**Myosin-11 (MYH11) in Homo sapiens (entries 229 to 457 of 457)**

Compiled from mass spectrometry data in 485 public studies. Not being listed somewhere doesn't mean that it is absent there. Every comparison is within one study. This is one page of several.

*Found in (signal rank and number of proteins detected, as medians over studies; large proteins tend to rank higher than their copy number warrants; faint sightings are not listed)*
  glioblastoma stem cells: rank 1300 of 2500 (1 study)
  QH cells: rank 1600 of 3500 (1 study)
  medulloblastoma: rank 2300 of 7700 (2 studies, 1300 to 3300)
  fibroblasts (Homo sapiens with Human betaherpesvirus 5): rank 2200 of 6900 (1 study)
  neutrophils: rank 1900 of 5000 (1 study)
  sonicate fluid: rank 1400 of 2700 (1 study)
  SK-OV-3 cells: rank 1900 of 4900 (1 study)
  cerebral organoids: rank 2200 of 6100 (3 studies, 1800 to 3300)
  glomerulus: rank 1200 of 1900 (3 studies, 1200 to 1900)
  monocyte-derived macrophages: rank 2300 of 5900 (3 studies, 860 to 2700)
  HT-29 cells: rank 2900 of 9400 (2 studies, 640 to 5200)
  dental pulp stem cells: rank 2000 of 4400 (1 study)
  KURAMOCHI cells: rank 2200 of 5100 (1 study)
  H1299 cells: rank 2700 of 7500 (2 studies, 750 to 4600)
  coronary artery endothelial cells: rank 2200 of 4800 (1 study)
  breast cell lines: rank 1500 of 2300 (1 study)
  brain: rank 2100 of 4500 (2 studies, 1100 to 3200)
  HPAC cells: rank 2500 of 6100 (1 study)
  IMR-90 cells: rank 2800 of 7500 (1 study)
  entorhinal cortex: rank 2300 of 4800 (1 study)
  SW1990 cells: rank 2800 of 7000 (1 study)
  ovarian tumor: rank 2900 of 7300 (3 studies, 210 to 3400)
  Jurkat cells: rank 3000 of 7500 (3 studies, 540 to 4700)
  JHOC-5 cells: rank 2500 of 5100 (1 study)
  astrocytes: rank 2600 of 5600 (1 study)
  tumor pericytes: rank 2600 of 5600 (1 study)
  A375 cells: rank 3200 of 8000 (2 studies, 1200 to 5200)
  BT-549 cells: rank 2500 of 4800 (1 study)
  motor cortex: rank 2000 of 3000 (1 study)
  SeAx cells: rank 2200 of 3500 (1 study)
  THP-1 macrophages (Homo sapiens with Vaccinia virus): rank 3100 of 7200 (1 study)
  temporal cortex: rank 2600 of 4800 (2 studies, 1400 to 3700)
  Merkel cell carcinoma xenograft tumor (Homo sapiens with Mus musculus): rank 3800 of 11000 (1 study)
  CD34+ hematopoietic stem/progenitor cells: rank 3100 of 7000 (1 study)
  medulloblastoma tumor: rank 3400 of 8300 (1 study)
  pancreatic islets: rank 2900 of 5800 (2 studies, 1200 to 4500)
  enteroids: rank 3000 of 6300 (1 study)
  HepG2 cells: rank 3100 of 6700 (7 studies, 930 to 5700)
  OKF6/TERT1 cells: rank 2500 of 4100 (1 study)
  SW1463 cells: rank 3500 of 8600 (1 study)
  embryonic stem cells: rank 3700 of 9200 (2 studies, 2600 to 4700)
  THP-1 macrophages: rank 3100 of 6300 (2 studies, 3000 to 3100)
  Caco-2 cells: rank 2700 of 4800 (2 studies, 1200 to 4200)
  substantia nigra: rank 2800 of 5000 (2 studies, 2700 to 2800)
  iPSC-derived cardiac cells: rank 3200 of 6800 (1 study)
  LS174T cells: rank 3100 of 6000 (1 study)
  myotubes: rank 2800 of 4800 (1 study)
  placenta barrier model: rank 3400 of 7000 (1 study)
  exocrine pancreas: rank 3100 of 5800 (2 studies, 1800 to 4400)
  cancer cell lines: rank 3500 of 6900 (2 studies, 2600 to 4400)
  PSN1 cells: rank 4000 of 8900 (1 study)
  T47D cells: rank 3300 of 5300 (2 studies, 3000 to 3600)
  intestinal organoid monolayers (Homo sapiens with microbial community): rank 3600 of 6300 (1 study)
  LPS141 cells: rank 4100 of 8200 (1 study)
  aortic smooth muscle cells: rank 3400 of 5300 (1 study)
  intestinal epithelial cell monolayers: rank 3500 of 5500 (1 study)
  CD4+CCR6+ T cells: rank 3400 of 5000 (1 study)
  MIA PaCa-2 cells: rank 3800 of 6100 (3 studies, 720 to 4200)
  mesenchymal stem cells: rank 4200 of 7500 (1 study)
  Panc 10.05 cells: rank 3600 of 5500 (1 study)
  Ramos cells: rank 4100 of 6600 (1 study)
  Hs 578T cells: rank 3900 of 5800 (1 study)
  embryoid bodies: rank 4800 of 8900 (1 study)
  liver sinusoidal endothelial cells: rank 4300 of 6800 (1 study)
  jejunal enteroids: rank 4200 of 6700 (1 study)
  OVCAR-8 cells: rank 4000 of 6000 (1 study)
  ME-1 cells: rank 4000 of 5800 (1 study)
  foreskin fibroblasts: rank 5100 of 8800 (1 study)
  trophectoderm-like cells: rank 5400 of 8600 (1 study)
  T-REx-293 cells: rank 5600 of 8900 (1 study)
  SK-MEL-147 cells: rank 5500 of 8000 (1 study)
  lymphoma cell lines: rank 6300 of 9100 (1 study)

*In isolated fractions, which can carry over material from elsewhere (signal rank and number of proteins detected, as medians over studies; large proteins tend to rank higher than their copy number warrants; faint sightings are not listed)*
  placenta, extracellular matrix: rank 3 of 1100 (1 study)
  cerebral cortex, microvessels: rank 8 of 6100 (1 study)
  omentum, extracellular matrix: rank 4 of 730 (1 study)
  fallopian tube, extracellular matrix-enriched fraction: rank 2 of 120 (1 study)
  fimbria, extracellular matrix-enriched fraction: rank 2 of 110 (1 study)
  appendix, lysosome-enriched fraction: rank 14 of 2100 (1 study)
  aorta, whole extract: rank 17 of 1200 (1 study)
  lung scaffold, decellularized extracellular matrix: rank 11 of 480 (1 study)
  carotid atherosclerotic plaque, extracellular vesicles: rank 20 of 980 (2 studies, 12 to 29)
  skin, cellular extract: rank 28 of 1500 (1 study)
  ovary, extracellular matrix-enriched fraction: rank 12 of 220 (1 study)
  brain microvessels, microvessels: rank 33 of 1600 (1 study)
  stomach, ultrafiltrate below 10 kDa: rank 36 of 1700 (1 study)
  dermis, salt-extractable matrix: rank 30 of 640 (1 study)
  aorta, heparin cation exchange peak: rank 56 of 1900 (1 study)
  aorta, anion exchange late peak: rank 45 of 1200 (1 study)
  atherosclerotic plaque, culture medium: rank 30 of 470 (1 study)
  BJ fibroblasts, protein aggregates: rank 57 of 1500 (1 study)
  lung, extracellular matrix: rank 29 of 320 (1 study)
  retinal pigment epithelium, mitochondria-enriched fraction: rank 110 of 4100 (1 study)
  aorta, anion exchange early peak: rank 62 of 1200 (1 study)
  aortic valve, core matrisome extract: rank 49 of 740 (1 study)
  kidney tubulointerstitium, extracellular matrix-enriched fraction: rank 77 of 1500 (1 study)
  MRC-5 cells, membranes: rank 63 of 870 (1 study)
  skin, soluble ECM extract: rank 58 of 700 (1 study)
  liver, RIPA-insoluble fraction: rank 100 of 1600 (1 study)
  subventricular zone, extracellular matrix: rank 68 of 700 (1 study)
  fibroblasts, cytosol: rank 220 of 6100 (1 study)
  Achilles tendon, interfascicular matrix: rank 28 of 95 (1 study)
  fibroblasts, cytosol (Homo sapiens with Murine respirovirus): rank 230 of 5900 (1 study)
  lung, insoluble fraction: rank 120 of 1400 (1 study)
  fibroblasts, nucleus: rank 260 of 6600 (1 study)
  cerebral cortex, sarkosyl-insoluble fraction: rank 150 of 1800 (1 study)
  fibroblasts, nucleus (Homo sapiens with Murine respirovirus): rank 280 of 6600 (1 study)
  glomerulus, extracellular matrix-enriched fraction: rank 110 of 1100 (1 study)
  lung, soluble fraction: rank 170 of 2300 (1 study)
  brain, extracellular matrix: rank 140 of 1200 (1 study)
  foreskin fibroblasts, nucleus: rank 320 of 4500 (1 study)
  stem cells from human exfoliated deciduous teeth, culture medium: rank 260 of 2100 (1 study)
  hippocampus, extracellular matrix: rank 130 of 500 (1 study)
  K562 cells, lysosomal insoluble fraction: rank 370 of 3600 (1 study)
  blood plasma, extracellular vesicles: rank 340 of 2700 (2 studies, 52 to 630)
  Jurkat cells, extracellular vesicles: rank 260 of 1600 (1 study)
  fibroblasts, organelles (Homo sapiens with Murine respirovirus): rank 580 of 6700 (1 study)
  frontal cortex, extracellular matrix: rank 240 of 900 (1 study)
  middle frontal gyrus, membranes: rank 320 of 1700 (1 study)
  fibroblasts, organelles: rank 660 of 6700 (1 study)
  aortic valve, extracellular vesicles: rank 260 of 900 (1 study)
  bone marrow mesenchymal stromal cells, culture medium: rank 410 of 1900 (1 study)
  dental pulp stem cells, culture medium: rank 480 of 2300 (1 study)
  angular gyrus, Sarkosyl-soluble fraction: rank 640 of 4000 (1 study)
  urine, extracellular vesicles: rank 420 of 1700 (1 study)
  kidney tubulointerstitium, cellular fraction: rank 480 of 2000 (1 study)
  metastatic melanoma tissue, extracellular vesicles: rank 1000 of 6000 (1 study)
  Man-13 embryonic stem cells, culture medium: rank 630 of 2300 (1 study)
  angular gyrus, sarkosyl-insoluble fraction: rank 1200 of 7500 (1 study)
  HEK293 cells, soluble fraction: rank 1100 of 4300 (1 study)
  foreskin fibroblasts, cytoplasm: rank 1400 of 5900 (1 study)

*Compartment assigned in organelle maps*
  cytoplasm (UniProt gives melanosome): liver

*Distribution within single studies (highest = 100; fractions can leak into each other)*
  kidney cancer cell lines 100, thyroid cancer cells 81, pleura cancer cell lines 70, biliary tract cancer cell lines 54, down to autonomic ganglia cancer cell lines 13
  HCC1569 cells 100, BT-549 cells 15, HCC1937 cells 12, HCC70 cells 11, down to LCC2 cells 9
  BT-20 cells 100, HCC1143 cells 94, HCC1419 cells 67, SUM149PT cells 60, down to MDA-MB-157 cells 21
  RPMI-7951 cells 100, G-361 cells 45, SK-MEL-1 cells 33, SK-MEL-3 cells 32, down to A375 cells 17
  MN-60 cells 100, CCRF-HSB-2 cells 35, COG-LL-394h cells 31, SUP-B15 cells 29, down to ALL-SIL cells 14
  CAL-33 cells 100, HEK293T cells 68, Jurkat cells 65, SK-N-AS cells 44
  stromal vascular fraction 100, white adipose tissue 45, adipocytes 17
  SNU-387 cells 100, HLF cells 51, SNU-182 cells 36, PH5CH hepatocytes 34, down to Hep3B cells 2
  LPS141 cells 100, SK-MEL-147 cells 45, NCI-H1975 cells 29, Jurkat cells 28, down to A431 cells 12
  HPAC cells 100, SW1990 cells 87, Panc 10.05 cells 41, MIA PaCa-2 cells 28, down to AsPC-1 cells 17
  SNU-387 cells 100, HLF cells 52, SNU-182 cells 37, PH5CH cells 34, down to Hep3B cells 2
  SK-OV-3 cells 100, KURAMOCHI cells 94, JHOC-5 cells 73, CaOV3 cells 30, down to A2780 cells 4
  gastric tumor stroma 100, gastric tumor tissue immune cells 10, gastric tumor tissue 8
  fractions of aorta: whole extract 100, anion exchange early peak 19, anion exchange late peak 17
  fractions of MDA-MB-231 cells: blebbisomes 100, large extracellular vesicles 28

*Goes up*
  SARS-CoV-2 infection vs mock, in primary human brain astrocytes cultured from healthy cortical tissue: 2× (n=3)
  first postoperative day vs before surgery, in serum of patients undergoing elective major surgery: 1.8× (n=20)
  SARS-CoV-2 infection (24 h) vs mock, in human Calu-3 cells: 1.6× (n=3)
  Barrett's esophagus vs normal esophagus, in esophageal biopsies from humans: 11× (n=5)
  COX6B1 knockout vs wild type, in human HEK293 cells: 1.5× (n=3)
  ATP5F1B knockout vs wild type, in human HEK293 cells: 2.8× (n=3)
  SDHA knockout vs control, in human HEK293 cells: 2.9× (n=3)
  hypoxia (1% O2, 1 week) vs normoxia (21% O2), in human HEK293 wild-type cells: 1.6× (n=3)
  MERS-CoV infection (24 h) vs mock, in human Huh7 hepatoma cells: 1.9× (n=3)
  induced hepatocytes vs iPSCs, both control, in induced hepatocytes differentiated from human iPSCs in culture vs human induced pluripotent stem cells: quantified only in iHep control (n=5)
  day 60 vs day 5 of maturation, cTnC D65A mutant, in human iPSC-derived cardiomyocytes: 3.8× (n=3)
  day 17 of differentiation vs day 0, in human induced pluripotent stem cells differentiated into keratinocytes in culture: 4.9× (n=5)
  HFrEF without right ventricular dysfunction vs non-failing donor hearts, in left ventricular myocardium of human hearts: 28× (n=10)
  HFrEF with right ventricular dysfunction vs non-failing donor hearts, in left ventricular myocardium of human hearts: 53× (n=10)
  severe alcohol-related hepatitis vs healthy liver, in RIPA-soluble protein fraction of human liver tissue: 6× (n=11)
  alcohol-related cirrhosis vs healthy liver, in RIPA-soluble protein fraction of human liver tissue: 3.4× (n=11)
  idiopathic pulmonary fibrosis vs control, in lung tissue biopsies from adult patients: 1.8× (n=11)
  long-term estrogen-deprived (LTED) cells in their own estrogen-free medium vs parental cells in normal medium, in human MCF7 breast cancer cells: 1.6× (n=3)
  cisplatin-resistant vs cisplatin-sensitive, in human MDA-MB-231 triple-negative breast cancer cells: 1.6× (n=3)
  EZH2 inhibitor vs DMSO, in human OCI-Ly18 diffuse large B cell lymphoma cells: quantified only in EZH2 inhibitor (n=4)
  ATG9A knockout vs sgGAL4 control, in human OVCAR-8 ovarian cancer cells: 2× (n=3)
  pancreatic ductal adenocarcinoma vs normal, in formalin-fixed paraffin-embedded pancreas tissue from people: 7.8× (n=9)
  sotorasib (5 days) vs DMSO, in human pancreatic ductal adenocarcinoma cells: 1.5× (n=3)
  HFrEF without right ventricular dysfunction vs non-failing donor hearts, in right ventricular myocardium of human hearts: 49× (n=10)
  HFrEF with right ventricular dysfunction vs non-failing donor hearts, in right ventricular myocardium of human hearts: 260× (n=10)
  leiomyosarcoma vs undifferentiated pleomorphic sarcoma, in formalin-fixed paraffin-embedded soft tissue sarcoma tumours from patients: 3.8× (n=10)
  2% DMSO vs N2B27 medium without DMSO, in human naive pluripotent stem cells differentiated in 2D culture toward trophectoderm: 1.6×

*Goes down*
  adrenocortical tumour vs normal adrenal tissue, in adrenal gland tissue from children: 11× (n=32)
  Crohn's disease affected area vs control, in ascending colon biopsies from pediatric patients: 2.6× (n=32)
  Crohn's disease affected area vs non-affected area, in ascending colon biopsies from pediatric patients: 1.8× (n=32)
  EBV infection (4 days) vs uninfected, in primary B cells isolated from human peripheral blood and cultured: 1.6× (n=3)
  EBV infection (7 days) vs uninfected, in primary B cells isolated from human peripheral blood and cultured: 1.8× (n=3)
  EBV infection (14 days) vs uninfected, in primary B cells isolated from human peripheral blood and cultured: 1.9× (n=3)
  EBV infection (28 days) vs uninfected, in primary B cells isolated from human peripheral blood and cultured: 1.6× (n=3)
  triple-negative breast tumor vs matched adjacent non-tumor tissue, in surgically resected breast tissue from patients with triple-negative breast cancer: 4.4× (n=9)
  primary colorectal cancer tumour vs normal colon tissue, in formalin-fixed paraffin-embedded tissue from colorectal cancer patients: 3.4× (n=16)
  colorectal cancer tumor vs adjacent normal tissue, in colon tissue from colorectal cancer patients: 3.6× (n=45)
  colorectal adenocarcinoma vs matched benign colonic mucosa, in colorectal adenocarcinoma tissue of colorectal cancer patients vs colonic mucosa of colorectal cancer patients: 3× (n=15)
  embryoid bodies vs iPSCs, in embryoid bodies differentiated from human hi12 iPSCs vs human hi12 induced pluripotent stem cells: 1.6× (n=3)
  Torin2 (24 h) vs DMSO, in human HMC3 microglial cells: 1.8× (n=3)
  aneurysm tissue without thrombus vs control aorta, in infrarenal abdominal aorta tissue from human adults: 6.2× (n=5)
  basal-out suspension culture vs Matrigel culture, both in differentiation medium for 6 days, in human jejunal enteroids derived from adult stem cells: 4.2× (n=4)
  ATP6V1E1 knockdown vs non-targeting control, in lysosomes isolated by Lyso-IP from human K562 CRISPRi cells (total lysosomal extract): 1.4× (n=3)
  hepatocellular carcinoma vs intrahepatic cholangiocarcinoma on normal liver, in fresh-frozen tumour tissue from patients with liver or bile duct cancers: 4.3× (n=6)
  liver metastasis vs normal adjacent colon mucosa, in liver tissue of patients with metastatic colorectal cancer vs colon tissue of patients with metastatic colorectal cancer: 13× (n=4)
  lung adenocarcinoma vs matched adjacent normal lung, in surgically resected lung tissue from lung adenocarcinoma patients: 2.4× (n=22)
  48 h after enzymatic dissociation vs undissociated monolayer, in human induced pluripotent stem cell-derived retinal pigment epithelium monolayers: 1.5× (n=3)
  2 days after wounding vs 1 day after wounding, in full-thickness skin biopsies from leg wounds of healthy older adults: 1.4× (n=14)
  7 days after wounding vs 1 day after wounding, in full-thickness skin biopsies from leg wounds of healthy older adults: 2.7× (n=14)
  chronic vs acute stimulation at day 8, in in vitro stimulated primary human T cells: 3.3× (n=3)

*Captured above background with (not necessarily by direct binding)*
  His-VHHp62 pull-down vs beads without VHHp62, in anti-His magnetic bead pull-downs from lysates of human Huh7 cells: 3.7× (n=3)
  CXXC1 pull-down vs IgG control, in anti-IgG, anti-CXXC1 and anti-SETD1 immunoprecipitations from human multiple myeloma cells: quantified only in CXXC1 IP (n=4)
  StcE E447D pull-down vs unenriched lysate, in StcE E447D mucin pull-downs from human OVCAR-3 ovarian cancer cell lysate vs human OVCAR-3 ovarian cancer cell lysate: 40× (n=3)

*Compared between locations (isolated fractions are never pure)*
  primary adipocytes vs stromal vascular fraction, in Homo sapiens: 5.7× lower (n=7)
  anion exchange late peak vs protein extract, in guanidine-HCl extracts of thoracic aortic aneurysm tissue from patients: 4.1× lower (n=3)
  anion exchange early peak vs protein extract, in guanidine-HCl extracts of thoracic aortic aneurysm tissue from patients: 4.3× lower (n=3)
  cancer-associated fibroblasts vs cancer cell lines, in Homo sapiens: 4.2× higher (n=3)
  artery vs adjacent parenchyma, non-demented control, in Homo sapiens: 5.8× higher (n=4)
  isolated cerebral vessels vs bulk cortical tissue, in cortical brain tissue of healthy adult humans: 17× higher (n=4)
  fibroblastic foci vs IPF alveoli, in laser-capture microdissected formalin-fixed lung tissue from humans: 21× higher (n=12)
  nuclear vs cytoplasmic fraction, mock-infected, in Homo sapiens foreskin fibroblasts: 6.9× higher (n=3)
  tumor cell regions vs cancer-associated fibroblast regions, in Homo sapiens: 12× lower (n=3)
  HepG2 cells vs PH5CH hepatocytes, in Homo sapiens: 5.1× lower (n=3)
  KURAMOCHI vs OVSAHO cells, in Homo sapiens: 4.5× higher (n=6)
  KURAMOCHI vs NIHOVCAR3 cells, in Homo sapiens: 3.3× higher (n=6)
  KURAMOCHI vs CAOV3 cells, in Homo sapiens: 3× higher (n=6)
  blood vessels vs alveoli, in laser-microdissected formalin-fixed paraffin-embedded lung sections from people with idiopathic pulmonary fibrosis: 15× higher (n=3)
  stroma vs tumor epithelium, in Homo sapiens: 16× higher (n=15)
  skull vs pelvis, in Homo sapiens: 1.6× higher (n=15)
  tumor cell compartment vs stroma compartment, primary tumor, in Homo sapiens: 340× lower (n=12)
  fibroblast-like synoviocytes vs mesenchymal stromal cells, in Homo sapiens: 140× lower (n=5)
  visceral vs subcutaneous adipose tissue, in Homo sapiens: 3.1× higher (n=32)
  whole adipose tissue vs stromal vascular fraction, in Homo sapiens: 2× lower (n=7)

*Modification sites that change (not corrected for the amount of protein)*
  K1256 acetylation (P35749): HDAC3 knockout with catalytically inactive HDAC3 vs wild type, in human HAP1 cells: 1.9× higher (n=3)
  K1452 ubiquitylation (GlyGly on lysine) (P35749): atrial fibrillation vs sinus rhythm, in left atrial appendage tissue of patients undergoing cardiac valve surgery: 1.6× higher (n=3)
  K1520 ubiquitylation (GlyGly on lysine) (P35749): atrial fibrillation vs sinus rhythm, in left atrial appendage tissue of patients undergoing cardiac valve surgery: 2.3× higher (n=3)
  K1813 ubiquitylation (GlyGly on lysine) (P35749): atrial fibrillation vs sinus rhythm, in left atrial appendage tissue of patients undergoing cardiac valve surgery: 3.1× higher (n=3)
  K4 ubiquitylation (GlyGly on lysine) (P35749): atrial fibrillation vs sinus rhythm, in left atrial appendage tissue of patients undergoing cardiac valve surgery: 1.6× lower (n=3)
  K876 ubiquitylation (GlyGly on lysine) (P35749): atrial fibrillation vs sinus rhythm, in left atrial appendage tissue of patients undergoing cardiac valve surgery: 2.1× lower (n=3)
  S1065 phosphorylation (P35749): 4 days vs 0 min of differentiation, in human pluripotent stem cells differentiating into cerebral organoids: 1.6× higher (n=4)
  S1065 phosphorylation (P35749): 8 days vs 0 min of differentiation, in human pluripotent stem cells differentiating into cerebral organoids: 1.6× higher (n=4)
  S1954 phosphorylation (P35749): advanced heart failure vs non-failing control, in left ventricle myocardium of adult humans: 1.8× higher (n=8)
  S638 phosphorylation (P35749): 30 min anti-IgM stimulation vs unstimulated, both with DMSO solvent, in human BL-2 Burkitt lymphoma cells: 2.6× higher (n=2)